**Macaca mulatta Aminopeptidase (ANPEP)**

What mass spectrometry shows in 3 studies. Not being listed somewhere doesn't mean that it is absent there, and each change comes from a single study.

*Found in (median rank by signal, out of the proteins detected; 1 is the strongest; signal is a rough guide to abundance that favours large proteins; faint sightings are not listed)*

* kidney: #78 of 5900 (1 study)
* seminal plasma: #75 of 1600 (1 study)
* duodenum: #520 of 5900 (1 study)
* ovary: #730 of 4400 (1 study)
* liver: #1200 of 4900 (1 study)
* pancreas: #1500 of 5300 (1 study)
* skin of back: #1800 of 5300 (1 study)
* thyroid gland: #1900 of 5000 (1 study)
* facial skin: #1600 of 3400 (1 study)
* ileocecum: #2500 of 5300 (1 study)
* cecum: #3100 of 6500 (1 study)
* stomach: #3400 of 6600 (1 study)
* adrenal gland: #3900 of 7100 (1 study)
* fallopian tube: #4400 of 6400 (1 study)

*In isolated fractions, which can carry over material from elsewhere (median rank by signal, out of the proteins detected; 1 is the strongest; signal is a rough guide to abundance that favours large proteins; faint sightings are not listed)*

* amniotic fluid, depleted of abundant proteins: #180 of 1300 (1 study)

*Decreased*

* gestation day 110 vs day 85 [albumin-depleted amniotic fluid from pregnant rhesus macaques]: 1.9-fold (n=7)
* gestation day 135 vs day 85 [albumin-depleted amniotic fluid from pregnant rhesus macaques]: 1.8-fold (n=7)